## Myh2 Myosin-2 in Mus musculus

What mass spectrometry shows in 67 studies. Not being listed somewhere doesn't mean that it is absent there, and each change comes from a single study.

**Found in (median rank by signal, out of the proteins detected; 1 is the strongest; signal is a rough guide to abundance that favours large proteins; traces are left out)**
- muscle-tendon junction [#2 of 3400 (1 study)]
- plantaris muscle [#1 of 300 (1 study)]
- soleus muscle [#5 of 4800 (5 studies, 2 to 110)]
- skeletal muscle fibers [#4 of 1500 (3 studies, 1 to 7)]
- gastrocnemius muscle [#31 of 4100 (3 studies, 10 to 140)]
- tendon [#26 of 3000 (2 studies, 9 to 44)]
- quadriceps muscle [#30 of 3100 (3 studies, 23 to 50)]
- muscle [#26 of 2200 (2 studies, 20 to 33)]
- triceps brachii muscle [#33 of 2000 (1 study)]
- skeletal muscle [#42 of 2800 (13 studies, middle half 15 to 120)]
- tibialis anterior muscle [#35 of 1900 (4 studies, 13 to 150)]
- rectus femoris muscle [#190 of 2700 (1 study)]
- forearm bone [#330 of 6400 (1 study)]
- skin [#260 of 2600 (2 studies, 100 to 430)]
- pelvis [#420 of 6100 (1 study)]
- ear dermis [#340 of 2000 (1 study)]
- back skin [#590 of 3600 (1 study)]
- peritoneal exudate cells [#720 of 4700 (1 study)]
- bone marrow [#720 of 4400 (4 studies, 140 to 3200)]
- bone marrow neutrophils [#680 of 3400 (1 study)]
- forepaw [#740 of 3500 (1 study)]
- J774A.1 cells [#250 of 380 (1 study)]
- back skin dermis [#660 of 1900 (1 study)]
- femur [#1400 of 6200 (1 study)]
- lineage-negative bone marrow cells [#1300 of 4000 (1 study)]
- brown adipose tissue [#1500 of 4300 (4 studies, 310 to 4600)]
- AML cells [#1800 of 5600 (1 study)]
- peritoneal mast cells [#2300 of 4700 (1 study)]
- adipose tissue [#2900 of 6500 (1 study)]
- nucleus pulposus [#2600 of 4300 (1 study)]
- lung neutrophils [#2600 of 3800 (1 study)]
- primary myoblasts [#2800 of 4100 (1 study)]
- NIH-3T3 cells [#3900 of 6800 (1 study)]
- subcutaneous adipose tissue [#4500 of 8700 (1 study)]
- hypothalamus [#4200 of 6300 (1 study)]
- Th2 cells [#4900 of 7100 (1 study)]

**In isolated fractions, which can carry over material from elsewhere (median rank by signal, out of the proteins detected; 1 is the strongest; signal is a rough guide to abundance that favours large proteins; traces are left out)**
- skeletal muscle, insoluble fraction [#33 of 1800 (1 study)]
- skeletal muscle, soluble fraction [#48 of 3100 (1 study)]
- tail tendon, high salt/SDS extract [#65 of 1100 (1 study)]
- tail tendon, soluble fraction [#140 of 2600 (1 study)]
- skeletal muscle, integral membranes [#100 of 1100 (1 study)]
- brown adipose tissue, mitochondria [#280 of 4300 (1 study)]
- C2C12 myotubes, culture medium [#280 of 1200 (1 study)]
- spinal cord, insoluble fraction [#1000 of 3800 (1 study)]
- liver, membranes [#1000 of 3500 (1 study)]
- bone marrow, cytoplasm [#1800 of 7300 (1 study)]
- lung, nuclear extract [#1800 of 7400 (1 study)]
- bone marrow, membranes [#2300 of 8500 (1 study)]

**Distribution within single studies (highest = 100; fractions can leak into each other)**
- skeletal muscle 100, muscle-tendon junction 97, tendon 41
- skeletal muscle 100, bone marrow 1

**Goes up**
- voluntary wheel running vs sedentary, male mice at ZT4 [biceps femoris muscle of young mice]: 2.1× (n=3)
- voluntary wheel running vs sedentary, male mice at ZT16 [biceps femoris muscle of young mice]: 1.6× (n=3)
- voluntary wheel running vs sedentary, female mice at ZT4 [biceps femoris muscle of young mice]: 2.6× (n=3)
- voluntary wheel running vs sedentary, female mice at ZT16 [biceps femoris muscle of young mice]: 2.3× (n=3)
- liver-specific Uox knockout vs control [kidney of mice with hepatocyte-specific Uox deletion and control mice]: 2.9× (n=6)
- ERK inhibitor (24 h) vs DMSO [primary myoblasts isolated from mouse gastrocnemius muscle and expanded in culture]: 8.1× (n=3)
- voluntary wheel running vs sedentary, female mice at ZT16 [quadriceps muscle of young mice]: 1.9× (n=3)
- exercise training vs sedentary [triceps muscle of mice]: 1.6× (n=5)

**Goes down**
- heterozygous Chchd10 mutant knock-in vs wild type [heart tissue of mice]: 2.2× (n=4)
- homozygous R349P desmin knock-in vs wild type, type I fibers [laser-microdissected type I fibers of soleus and tibialis anterior muscle from mice]: 1.6× (n=3)

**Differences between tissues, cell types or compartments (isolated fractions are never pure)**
- sorted mast cells vs total peritoneal exudate cells [Mus musculus]: 2.9× lower (n=6)
- type IIa vs type I fibers [myosin-heavy-chain-immunolabeled, laser-microdissected skeletal muscle fibers from soleus and tibialis anterior of wild-type mice]: 2.1× higher (n=13)
- type IIx vs type I fibers [myosin-heavy-chain-immunolabeled, laser-microdissected skeletal muscle fibers from soleus and tibialis anterior of wild-type mice]: 3.4× lower (n=13)
- fast-twitch vs slow-twitch fibres, wild type [single skeletal muscle fibres from mice]: 7.9× higher (n=4)
- tendon vs central muscle [soleus muscle of mice, dissected into parts]: 2.4× lower (n=4)
- tendon vs muscle-tendon junction [soleus muscle of mice, dissected into parts]: 2.5× lower (n=4)

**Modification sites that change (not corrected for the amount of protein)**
- K44 ubiquitylation (GlyGly on lysine) (G3UW82): MuRF1 overexpression vs empty vector control [tibialis anterior muscle of adult C57BL/6 mice electroporated with plasmid]: 1.8× lower (n=4)